Keratocan (Kera) in Mus musculus

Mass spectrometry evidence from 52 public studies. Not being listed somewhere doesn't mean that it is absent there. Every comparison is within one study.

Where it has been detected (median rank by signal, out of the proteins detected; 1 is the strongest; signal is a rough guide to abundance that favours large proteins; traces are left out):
- cornea (Mus musculus with Homo sapiens); no. 9 of 830 (1 study)
- cornea; no. 16 of 1000 (2 studies, 10 to 21)
- tendon; no. 40 of 2300 (3 studies, 20 to 150)
- muscle-tendon junction; no. 240 of 3400 (1 study)
- forepaw; no. 370 of 3500 (1 study)
- flexor digitorum brevis muscle; no. 290 of 1700 (1 study)
- extensor digitorum longus muscle; no. 490 of 3400 (2 studies, 380 to 600)
- soleus muscle; no. 680 of 3500 (8 studies, middle half 360 to 1000)
- tibialis anterior muscle; no. 530 of 2000 (3 studies, 510 to 600)
- skeletal muscle; no. 680 of 3200 (15 studies, middle half 520 to 1100)
- quadriceps muscle; no. 770 of 3100 (3 studies, 390 to 1100)
- gastrocnemius muscle; no. 810 of 3100 (6 studies, 290 to 1500)
- diaphragm; no. 1200 of 6100 (1 study)
- triceps brachii muscle; no. 760 of 2000 (1 study)
- muscle; no. 1100 of 3500 (1 study)
- rectus femoris muscle; no. 1100 of 2700 (1 study)
- skeletal muscle fibers; no. 1000 of 1800 (1 study)
- skin; no. 1300 of 2600 (2 studies, 910 to 1600)
- paw skin; no. 2100 of 6900 (2 studies, 1800 to 2300)
- aorta; no. 2400 of 4800 (1 study)
- sciatic nerve; no. 2900 of 6400 (3 studies, 2600 to 3500)
- pelvis; no. 3100 of 6100 (1 study)
- forearm bone; no. 3800 of 6400 (1 study)

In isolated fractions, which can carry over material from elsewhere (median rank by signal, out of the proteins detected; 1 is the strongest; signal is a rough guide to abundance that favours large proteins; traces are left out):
- tail tendon, soluble fraction; no. 2 of 2600 (1 study)
- tail tendon, high salt/SDS extract; no. 15 of 1100 (1 study)
- skeletal muscle, insoluble fraction; no. 190 of 1800 (1 study)
- skeletal muscle, cytosol; no. 340 of 1500 (1 study)
- skeletal muscle, soluble fraction; no. 620 of 3100 (1 study)
- gastrocnemius muscle, soluble fraction; no. 1100 of 4300 (1 study)

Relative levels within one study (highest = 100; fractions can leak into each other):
- tendon 100, muscle-tendon junction 60, skeletal muscle 12
- paw skin 100, sciatic nerve 70

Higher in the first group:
- corneal abrasion (18 h) vs basal, in Pax6+/+ mice [tears of adult female mice]: quantified only in Female WT abraded (n=5)
- corneal abrasion (18 h) vs basal, in Pax6+/- mutant mice [tears of adult female mice]: quantified only in Female mutant abraded (n=5)
- corneal abrasion (18 h) vs basal, in Pax6+/+ mice [tears of adult male mice]: quantified only in Male WT abraded (n=5)

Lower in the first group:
- 14-week-old vs 4-week-old females [paw skin (dermis and epidermis) of C57BL/6J mice]: 10× (n=4)
- 14-week-old vs 4-week-old females [sciatic nerve of C57BL/6J mice]: 1.7× (n=3)

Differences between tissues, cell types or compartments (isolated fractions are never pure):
- tendon vs central muscle [soleus muscle of mice, dissected into parts]: 8.3× higher (n=4)